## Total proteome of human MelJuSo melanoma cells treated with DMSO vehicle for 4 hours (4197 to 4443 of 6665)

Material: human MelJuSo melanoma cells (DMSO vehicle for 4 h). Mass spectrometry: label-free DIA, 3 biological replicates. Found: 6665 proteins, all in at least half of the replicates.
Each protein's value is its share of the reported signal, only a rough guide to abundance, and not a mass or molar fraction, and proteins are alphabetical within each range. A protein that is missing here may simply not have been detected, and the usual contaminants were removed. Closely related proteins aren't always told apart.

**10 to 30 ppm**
- ABCB10
- ABHD17A
- ABHD17B
- ABLIM3
- ACAD8
- ADA
- AKAP13
- AKAP17A
- ALG1
- ANO10
- AP1G2
- APTX
- ARHGAP12
- ARID1B
- ARL6IP4
- ATG5
- ATXN3
- B4GALT6
- B4GALT7
- BCAR1
- BCHE
- BIRC6
- BNIP3
- BOLA1
- BUB1B
- C2CD5
- CAPN7
- CCDC134
- CCNK
- CDK5RAP2
- CDKAL1
- CEP170B
- CFAP298
- CFAP36
- CHAC2
- CHML
- CIC
- CKAP2
- CLCN7
- CNNM3
- CNPY4
- COG7
- COMMD4
- COX6A1
- COX7B
- CSPG4
- CTTNBP2NL
- CYP27A1
- CYTH3/CYTH2
- DCAF16
- DCAF8
- DCP1A
- DCTN6
- DHRS4
- DHRS7B
- DLGAP4
- DMAC2L
- DNA2
- DNAJB6
- DOCK1
- DTL
- EAPP
- EDRF1
- EHMT2
- ELL
- ELMOD2
- EMSY
- EP300
- EP400
- EPB41L5
- ERCC3
- ESCO2
- FAM111B
- FAM193A
- FBXL18
- FHOD1
- FMNL3/FMNL2
- FOXRED2
- FTH1
- FZD6
- GAA
- GALNT7
- GATB
- GINM1
- GLT8D1
- GPANK1
- GPR19
- GPT2
- HAGH
- HEATR5B
- HELLS
- HINT3
- IFI35
- INTS12
- IRAK1
- JMJD1C
- JUND
- KATNB1
- KDSR
- KIF1C/KIF1B
- KIF3A
- KIFC1
- KTI12
- L2HGDH
- LCMT1
- LIMCH1
- LIMD1
- LITAF
- LMF2
- LPGAT1
- LZTS2/LZTS1
- MAN1B1
- MARK2
- MCFD2
- MECR
- MED14
- MED18
- MED21
- MGST3
- MIS18A
- MNAT1
- MOSPD2
- MPP1
- MRM1
- MT-ND4
- MYO19
- N4BP2L2
- NADK2
- NBAS
- NDE1
- NDOR1
- NEK9
- NEPRO
- NFATC2
- NFKB2
- NKIRAS2
- NMNAT1
- NPRL3
- NR2C2AP
- OPA3
- ORC3
- ORC5
- OTULIN
- P4HA2
- PACC1
- PAWR
- PCCA
- PCCB
- PCDHB7/PCDHB5
- PDCD2L
- PDF
- PGAM4
- PHF3
- PHPT1
- PIK3C2A
- PIK3R1
- PLA2G4A
- PLAT
- PMEPA1
- PNISR
- POLR1D
- POU3F3/POU3F2
- PPP1R2
- PPP3CA
- PRKAR2B
- PRKD3
- PRPF39
- PTK2
- PTPN2
- PTPN9
- PTS
- QPCTL
- RAB3A
- RAB43
- RABEP2
- RAPH1
- RASA3
- RBM45
- RBPJ
- RDH14
- REEP3
- REEP5
- RND3
- RNF34
- RPP21
- RPUSD3
- SAC3D1
- SAMD1
- SCOC
- SCPEP1
- SGF29
- SH3GLB2
- SH3PXD2A
- SIL1
- SLC12A4
- SLC25A10
- SLTM
- SMPD1
- SNAPIN
- SNTA1/SNTB2/SNTB1
- SNTB1
- STAT2
- STK11IP
- STX10
- STX5
- SYNE2
- TAF6
- TASOR2
- TBC1D10B
- TBK1
- TES
- TFDP1
- TGS1
- THYN1
- TRAPPC10
- TRIAP1
- TRIM24
- TRIM47
- TRIM56
- TRMT11
- TSPAN6
- TTC4
- TTC5
- TUBGCP4
- TYSND1
- UBE2A
- UEVLD
- UFC1
- UGCG
- UNC119B
- UPF3B
- USP16
- UTP23
- VPS37C
- WASHC2A/WASHC2C
- WDR13
- WDR33
- WDR41
- WDR47
- WDR54
- WIPI2
- XYLB
- YJU2
- ZMYM3
- ZNF280C
- ZNF330
- ZNF462